== T05G5.5 – Uncharacterized protein T05G5.5 in Caenorhabditis elegans [P34558] ==

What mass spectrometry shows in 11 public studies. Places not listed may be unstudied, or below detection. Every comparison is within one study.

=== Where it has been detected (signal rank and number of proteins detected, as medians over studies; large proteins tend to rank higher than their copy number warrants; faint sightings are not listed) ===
• L4 larva; #2800 of 6000 (1 study)
• young adult; #2700 of 4900 (1 study)
• whole organism; #2600 of 4200 (2 studies, 1900 to 3200)
• whole body; #3200 of 5200 (5 studies, 2700 to 3400)

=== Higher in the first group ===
• single whole adult Caenorhabditis elegans worms | adult day 10 vs adult day 1 | quantified only in Day 10 (n=10)

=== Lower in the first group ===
• whole L1 larvae of Caenorhabditis elegans lin-52(n771) mutants | UV-B (60 mJ/cm2, 6 h) vs mock treatment | 1.6x (n=5)
• insoluble fraction of lysate from non-synchronized hsp-17 deletion Caenorhabditis elegans heated at 37 °C | added Sip1 vs no added chaperone | 2.1x (n=4)
• whole adult C. elegans worms | day 5 vs day 1 of adulthood, wild type | 1.7x (n=4)
• whole 4-day-old adult Caenorhabditis elegans EG1285 unc-47p::GFP GABAergic reporter worms | 200 µg/mL silica nanoparticles vs water mock control | 1.6x (n=6)